## Proteome of Staphylococcus aureus NCTC 8325 in stationary phase with DMSO vehicle (1 to 201 of 1609)

Whole-cell protein content of Staphylococcus aureus strain NCTC 8325 harvested in stationary growth phase. The cultures received 1% DMSO as the vehicle control for experiments with the antibacterial isocyanide I16.

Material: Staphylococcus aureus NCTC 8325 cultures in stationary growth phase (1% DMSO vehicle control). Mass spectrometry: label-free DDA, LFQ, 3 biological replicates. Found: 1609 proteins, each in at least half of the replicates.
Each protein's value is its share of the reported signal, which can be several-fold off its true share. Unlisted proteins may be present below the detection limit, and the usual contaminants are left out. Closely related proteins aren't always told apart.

pflB (Formate acetyltransferase): 2.7%; adh (Alcohol dehydrogenase): 2.5%; tuf (Elongation factor Tu): 2.2%; tsf (Elongation factor Ts): 1.5%; rpsG (Small ribosomal subunit protein uS7): 1.4%; fusA (Elongation factor G): 1.4%; SAOUHSC_01819 (Putative universal stress protein SAOUHSC_01819): 1.2%; rplL (Large ribosomal subunit protein bL12): 1.1%; rplE (Large ribosomal subunit protein uL5): 1.1%; rpsC (Small ribosomal subunit protein uS3): 0.95%; rpsE (Small ribosomal subunit protein uS5): 0.87%; SAOUHSC_01287 (Glutamine synthetase): 0.87%; SAOUHSC_01977 (UPF0342 protein SAOUHSC_01977): 0.84%; SAOUHSC_01490 (DNA-binding protein HU, putative): 0.82%; eno (Enolase): 0.79%; SAOUHSC_02366 (Fructose-bisphosphate aldolase): 0.76%; SAOUHSC_00795 (Glyceraldehyde-3-phosphate dehydrogenase): 0.76%; ftnA (Bacterial non-heme ferritin): 0.75%; ldh2 (L-lactate dehydrogenase 2): 0.73%; SAOUHSC_02425 (UPF0457 protein SAOUHSC_02425): 0.72%; acpP (Acyl carrier protein): 0.72%; rpmC (Large ribosomal subunit protein uL29): 0.68%; rplD (Large ribosomal subunit protein uL4): 0.67%; rpsF (Small ribosomal subunit protein bS6): 0.66%; rplO (Large ribosomal subunit protein uL15): 0.63%; rplA (Large ribosomal subunit protein uL1): 0.63%; rplB (Large ribosomal subunit protein uL2): 0.62%.
rpsK (Small ribosomal subunit protein uS11): 0.61%; rpsL (Small ribosomal subunit protein uS12): 0.57%; rpsT (Small ribosomal subunit protein bS20): 0.57%; SAOUHSC_01199 (3-oxoacyl-[acyl-carrier-protein] reductase): 0.56%; rpsI (Small ribosomal subunit protein uS9): 0.55%; SAOUHSC_01043 (Dihydrolipoyl dehydrogenase): 0.54%; sucC (Succinate--CoA ligase [ADP-forming] subunit beta): 0.53%; ftsZ (Cell division protein FtsZ): 0.53%; SAOUHSC_01041 (Pyruvate dehydrogenase complex, E1 component, pyruvate dehydrogenase beta subunit, putative): 0.49%; fda (Fructose-bisphosphate aldolase class 1): 0.49%; ndk (Nucleoside diphosphate kinase): 0.49%; sucD (Succinate--CoA ligase): 0.49%; rpsM (Small ribosomal subunit protein uS13): 0.49%; ahpC (Alkyl hydroperoxide reductase C): 0.48%; rpsH (Small ribosomal subunit protein uS8): 0.46%; rocA (1-pyrroline-5-carboxylate dehydrogenase): 0.46%; rplV (Large ribosomal subunit protein uL22): 0.46%; clpP (ATP-dependent Clp protease proteolytic subunit): 0.46%; hpf (Ribosome hibernation promotion factor): 0.45%; rplP (Large ribosomal subunit protein uL16): 0.45%; dnaK (Chaperone protein DnaK): 0.44%; rpsD (Small ribosomal subunit protein uS4): 0.44%; SAOUHSC_01337 (Transketolase): 0.44%; SAOUHSC_00878 (Type II NADH:quinone oxidoreductase): 0.44%; SAOUHSC_00906 (Uncharacterized protein SAOUHSC_00906): 0.42%; mqo (Probable malate:quinone oxidoreductase): 0.42%; rplM (Large ribosomal subunit protein uL13): 0.4%.
frr (Ribosome-recycling factor): 0.4%; rplF (Large ribosomal subunit protein uL6): 0.4%; ppaC (Probable manganese-dependent inorganic pyrophosphatase): 0.39%; SAOUHSC_01794 (Glyceraldehyde-3-phosphate dehydrogenase): 0.38%; rplQ (Large ribosomal subunit protein bL17): 0.38%; SAOUHSC_01029 (Phosphoenolpyruvate-protein phosphotransferase): 0.37%; rplW (Large ribosomal subunit protein uL23): 0.36%; atpD (ATP synthase subunit beta): 0.35%; rpsS (Small ribosomal subunit protein uS19): 0.35%; SAOUHSC_01850 (Catabolite control protein A): 0.34%; cspA (Cold shock protein CspA): 0.34%; argF (Ornithine carbamoyltransferase): 0.34%; SAOUHSC_01042 (Dihydrolipoamide acetyltransferase component of pyruvate dehydrogenase complex): 0.33%; gpmA (2,3-bisphosphoglycerate-dependent phosphoglycerate mutase): 0.33%; ldh1 (L-lactate dehydrogenase 1): 0.32%; SAOUHSC_00113 (Aldehyde-alcohol dehydrogenase): 0.32%; rpsR (Small ribosomal subunit protein bS18): 0.32%; floA (Flotillin-like protein FloA): 0.32%; rplN (Large ribosomal subunit protein uL14): 0.32%; SAOUHSC_01815 (UPF0173 metal-dependent hydrolase SAOUHSC_01815): 0.32%; rplT (Large ribosomal subunit protein bL20): 0.32%; fabI (Enoyl-[acyl-carrier-protein] reductase [NADPH] FabI): 0.32%; SAOUHSC_00951 (Putative phosphoesterase SAOUHSC_00951): 0.32%; SAOUHSC_00142 (Formate dehydrogenase): 0.31%; atpA (ATP synthase subunit alpha): 0.31%; SAOUHSC_00371 (YflT domain-containing protein): 0.31%; rpmA (Large ribosomal subunit protein bL27): 0.31%.
rpsO (Small ribosomal subunit protein uS15): 0.31%; SAOUHSC_01493 (30S ribosomal protein S1, putative): 0.31%; SAOUHSC_01320 (Homoserine dehydrogenase): 0.31%; rplU (Large ribosomal subunit protein bL21): 0.3%; rplS (Large ribosomal subunit protein bL19): 0.3%; groEL (Chaperonin GroEL): 0.3%; esxA (Type VII secretion system extracellular protein A): 0.3%; rpsB (Small ribosomal subunit protein uS2): 0.29%; rpoA (DNA-directed RNA polymerase subunit alpha): 0.29%; greA (Transcription elongation factor GreA): 0.29%; rocD (Ornithine aminotransferase): 0.28%; SAOUHSC_00668 (ABC transporter permease, putative): 0.28%; tig (Trigger factor): 0.28%; qoxA (Probable quinol oxidase subunit 2): 0.27%; rpmD (Large ribosomal subunit protein uL30): 0.26%; rplY (50S ribosomal protein L25): 0.26%; glmM (Phosphoglucosamine mutase): 0.26%; SAOUHSC_00535 (Uncharacterized epimerase/dehydratase SAOUHSC_00535): 0.26%; pyk (Pyruvate kinase): 0.25%; sodM (Superoxide dismutase [Mn/Fe] 2): 0.24%; rplK (Large ribosomal subunit protein uL11): 0.24%; prsA (Foldase protein PrsA): 0.24%; fhs (Formate--tetrahydrofolate ligase): 0.24%; rplR (Large ribosomal subunit protein uL18): 0.24%; rpmB (Large ribosomal subunit protein bL28): 0.24%; pgi (Glucose-6-phosphate isomerase): 0.23%; rplJ (Large ribosomal subunit protein uL10): 0.23%.
SAOUHSC_00444 (Nucleoid-associated protein SAOUHSC_00444): 0.23%; SAOUHSC_00921 (3-oxoacyl-[acyl-carrier-protein] synthase 2): 0.23%; SAOUHSC_01040 (Pyruvate dehydrogenase E1 component subunit alpha): 0.23%; tdcB (L-threonine dehydratase catabolic TdcB): 0.23%; arcA (Arginine deiminase): 0.22%; SAOUHSC_01901 (Transaldolase): 0.21%; rpsP (Small ribosomal subunit protein bS16): 0.21%; SAOUHSC_00634 (ABC transporter, substrate-binding protein, putative): 0.21%; SAOUHSC_00656 (DhaL domain-containing protein): 0.21%; rplC (Large ribosomal subunit protein uL3): 0.21%; SAOUHSC_00717 (DM13 domain-containing protein): 0.21%; hly (Alpha-hemolysin): 0.21%; mgrA (HTH-type transcriptional regulator MgrA): 0.2%; prs (Ribose-phosphate pyrophosphokinase): 0.2%; SAOUHSC_01605 (6-phosphogluconate dehydrogenase, decarboxylating): 0.2%; SAOUHSC_02577 (Putative 2-hydroxyacid dehydrogenase SAOUHSC_02577): 0.2%; upp (Uracil phosphoribosyltransferase): 0.2%; codY (Global transcriptional regulator CodY): 0.2%; deoD (Purine nucleoside phosphorylase DeoD-type): 0.19%; guaB (Inosine-5'-monophosphate dehydrogenase): 0.19%; rpsU (Small ribosomal subunit protein bS21): 0.19%; SAOUHSC_00086 (Diacetyl reductase [(S)-acetoin forming]): 0.19%; asp23 (Alkaline shock protein 23): 0.19%; ackA (Acetate kinase): 0.19%; SAOUHSC_00847 (ABC transporter, ATP-binding protein, putative): 0.19%; rpsQ (Small ribosomal subunit protein uS17): 0.19%; SAOUHSC_00488 (Cysteine synthase): 0.19%.
thrS (Threonine--tRNA ligase): 0.19%; katA (Catalase): 0.19%; SAOUHSC_02243 (Uncharacterized leukocidin-like protein 2): 0.18%; SAOUHSC_02149 (Uncharacterized protein): 0.18%; rpoB (DNA-directed RNA polymerase subunit beta): 0.18%; SAOUHSC_02096 (YtxH domain-containing protein): 0.18%; SAOUHSC_00891 (Putative peptidyl-prolyl cis-trans isomerase): 0.18%; SAOUHSC_01814 (Usp domain-containing protein): 0.18%; deoB (Phosphopentomutase): 0.18%; pckA (Phosphoenolpyruvate carboxykinase (ATP)): 0.17%; atpF (ATP synthase subunit b): 0.17%; SAOUHSC_01347 (Aconitate hydratase): 0.17%; SAOUHSC_00895 (Glutamate dehydrogenase): 0.17%; aldA (Putative aldehyde dehydrogenase AldA): 0.17%; SAOUHSC_01104 (Succinate dehydrogenase, flavoprotein chain TC0881, putative): 0.17%; SAOUHSC_01987 (Glucosamine-6-phosphate isomerase): 0.17%; glmS (Glutamine--fructose-6-phosphate aminotransferase [isomerizing]): 0.17%; rplX (Large ribosomal subunit protein uL24): 0.17%; pgk (Phosphoglycerate kinase): 0.17%; arcC2 (Carbamate kinase 2): 0.16%; gcvPA (Probable glycine dehydrogenase (decarboxylating) subunit 1): 0.16%; SAOUHSC_00574 (Phosphate acetyltransferase): 0.16%; deoC (Deoxyribose-phosphate aldolase): 0.16%; nusA (Transcription termination/antitermination protein NusA): 0.16%; SAOUHSC_01855 (UPF0478 protein SAOUHSC_01855): 0.16%; SAOUHSC_00785 (Thioredoxin reductase): 0.16%; sarR (HTH-type transcriptional regulator SarR): 0.15%.
SAOUHSC_00532 (Putative pyridoxal phosphate-dependent acyltransferase): 0.15%; pdxS (Pyridoxal 5'-phosphate synthase subunit PdxS): 0.15%; rsmH (Ribosomal RNA small subunit methyltransferase H): 0.15%; SAOUHSC_00284 (5-nucleotidase, lipoprotein e(P4) family): 0.14%; SAOUHSC_01193 (Uncharacterized protein SAOUHSC_01193): 0.14%; SAOUHSC_00647 (ABC transporter ATP-binding protein): 0.14%; SAOUHSC_02650 (Uncharacterized lipoprotein SAOUHSC_02650): 0.14%; rpmI (Large ribosomal subunit protein bL35): 0.14%; SAOUHSC_00002 (Beta sliding clamp): 0.14%; rpoC (DNA-directed RNA polymerase subunit beta'): 0.14%; serS (Serine--tRNA ligase): 0.14%; tpiA (Triosephosphate isomerase): 0.14%; asnS (Asparagine--tRNA ligase): 0.13%; nagD (Acid sugar phosphatase): 0.13%; SAOUHSC_02150 (Thioredoxin family protein): 0.13%; SAOUHSC_01028 (Phosphocarrier protein HPr): 0.13%; hutU (Urocanate hydratase): 0.13%; pdp (Pyrimidine-nucleoside phosphorylase): 0.13%; gatA (Glutamyl-tRNA(Gln) amidotransferase subunit A): 0.13%; sodA (Superoxide dismutase [Mn] 1): 0.13%; glpD (Aerobic glycerol-3-phosphate dehydrogenase): 0.13%; SAOUHSC_01105 (Iron-sulphur subunit of succinate dehydrogenase, putative): 0.13%; qoxB (Probable quinol oxidase subunit 1): 0.13%; ald1 (Alanine dehydrogenase 1): 0.12%; rpmE2 (Large ribosomal subunit protein bL31B): 0.12%; infA (Translation initiation factor IF-1): 0.12%; folD (Bifunctional protein FolD): 0.12%.
SAOUHSC_01801 (Isocitrate dehydrogenase): 0.12%; gatB (Aspartyl/glutamyl-tRNA(Asn/Gln) amidotransferase subunit B): 0.12%; chdC (Coproheme decarboxylase): 0.12%; glpK (Glycerol kinase): 0.12%; pfkA (ATP-dependent 6-phosphofructokinase): 0.12%; infB (Translation initiation factor IF-2): 0.12%; atpH (ATP synthase subunit delta): 0.12%; glyA (Serine hydroxymethyltransferase): 0.12%; SAOUHSC_01908 (NERD domain-containing protein): 0.11%; menB (1,4-dihydroxy-2-naphthoyl-CoA synthase): 0.11%; gcvT (Aminomethyltransferase): 0.11%; SAOUHSC_00742 (Ribonucleoside-diphosphate reductase): 0.11%.

The list is topped by the fermentative enzymes formate acetyltransferase and alcohol dehydrogenase, ranking above elongation factor Tu. Proteins typical of non-growing cells rank highly, such as a universal stress protein, ferritin, the ribosome hibernation promotion factor and alkyl hydroperoxide reductase.